## Vitreous humor proteins in proliferative diabetic retinopathy compared with idiopathic epiretinal membrane in humans

Vitreous humor was sampled at vitrectomy from patients with proliferative diabetic retinopathy and from patients with an idiopathic epiretinal membrane, the usual surgical comparison group. Abundant plasma proteins were depleted before label-free mass spectrometry. Proliferative diabetic retinopathy is the advanced stage of diabetic eye disease, with abnormal new vessels, leakage and often bleeding into the vitreous.

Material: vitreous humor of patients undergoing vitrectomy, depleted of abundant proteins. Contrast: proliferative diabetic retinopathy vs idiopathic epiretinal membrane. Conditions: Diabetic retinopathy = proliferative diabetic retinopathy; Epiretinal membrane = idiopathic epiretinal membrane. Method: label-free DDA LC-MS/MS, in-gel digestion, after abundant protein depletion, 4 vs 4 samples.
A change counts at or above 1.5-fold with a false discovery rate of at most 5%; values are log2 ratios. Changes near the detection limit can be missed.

Of 162 proteins tested, 27 were higher and 26 lower in “Diabetic retinopathy” than in “Epiretinal membrane”.

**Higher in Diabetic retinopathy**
• APCS, Serum amyloid P-component [P02743]; +2.1
• FN1, Fibronectin [P02751]; +1.9
• C6, Complement component C6 [P13671]; +1.6
• C8B, Complement component C8 beta chain [P07358]; +1.3
• SERPINA6, Corticosteroid-binding globulin [P08185]; +1.1
• KLKB1, Plasma kallikrein [P03952]; +1.1
• VTN, Vitronectin [P04004]; +1.0
• CFH, Complement factor H [P08603]; +1.0
• SERPIND1, Heparin cofactor 2 [P05546]; +1.0
• F12, Coagulation factor XII [P00748]; +0.9
• F2, Prothrombin [P00734]; +0.9
• APOA4, Apolipoprotein A-IV [P06727]; +0.9
• SERPINF2, Alpha-2-antiplasmin [P08697]; +0.9
• C8A, Complement component C8 alpha chain [P07357]; +0.9
• C9, Complement component C9 [P02748]; +0.8
• AGT, Angiotensinogen [P01019]; +0.8
• KNG1, Kininogen-1 [P01042]; +0.8
• PLG, Plasminogen [P00747]; +0.8
• C2, Complement C2 [P06681]; +0.8
• C5, Complement C5 [P01031]; +0.8
• CFB, Complement factor B [P00751]; +0.8
• SERPINA7, Thyroxine-binding globulin [P05543]; +0.7
• C8G, Complement component C8 gamma chain [P07360]; +0.7
• C3, Complement C3 [P01024]; +0.7
• AHSG, Alpha-2-HS-glycoprotein [P02765]; +0.7
• AFM, Afamin [P43652]; +0.7
• GC, Vitamin D-binding protein [P02774]; +0.7

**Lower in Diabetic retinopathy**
• CST3, Cystatin-C [P01034]; -2.4
• CPE, Carboxypeptidase E [P16870]; -1.7
• APLP2, Amyloid beta precursor like protein 2 [Q06481]; -1.7
• SERPINI1, Neuroserpin [Q99574]; -1.7
• CRTAC1, Cartilage acidic protein 1 [Q9NQ79]; -1.4
• NPC2, NPC intracellular cholesterol transporter 2 [P61916]; -1.4
• FAM3C, Protein FAM3C [Q92520]; -1.4
• CLSTN1, Calsyntenin-1 [O94985]; -1.3
• RS1, Retinoschisin [O15537]; -1.3
• APP, Amyloid-beta precursor protein [P05067]; -1.3
• SOD3, Extracellular superoxide dismutase [Cu-Zn] [P08294]; -1.3
• ABI3BP, Target of Nesh-SH3 [Q7Z7G0]; -1.3
• SPOCK1, Testican-1 [Q08629]; -1.2
• NRCAM, Neuronal cell adhesion molecule [Q92823]; -1.2
• WIF1, Wnt inhibitory factor 1 [Q9Y5W5]; -1.2
• SPON1, Spondin-1 [Q9HCB6]; -1.2
• FRZB, Secreted frizzled-related protein 3 [Q92765]; -1.1
• TPP1, Tripeptidyl-peptidase 1 [O14773]; -1.1
• VCAN, Versican core protein [P13611]; -1.1
• DPP7, Dipeptidyl peptidase 2 [Q9UHL4]; -1.1
• PTGDS, Prostaglandin-H2 D-isomerase [P41222]; -1.0
• B4GAT1, Beta-1,4-glucuronyltransferase 1 [O43505]; -0.9
• OPTC, Opticin [Q9UBM4]; -0.9
• CNTN1, Contactin-1 [Q12860]; -0.8
• SEMA7A, Semaphorin-7A [O75326]; -0.8
• SPARCL1, SPARC-like protein 1 [Q14515]; -0.8

The increases are mostly plasma proteins of the complement and coagulation cascades, such as C6, C8 chains, C9, prothrombin, plasma kallikrein and factor XII. These most likely entered through a leaky blood-retinal barrier or haemorrhage rather than being made in the eye. The decreases are largely proteins secreted by the retina and neural tissue, led by cystatin-C, along with APP, APLP2, retinoschisin, neuroserpin and the Wnt inhibitors WIF1 and FRZB. The comparison group has its own eye disease.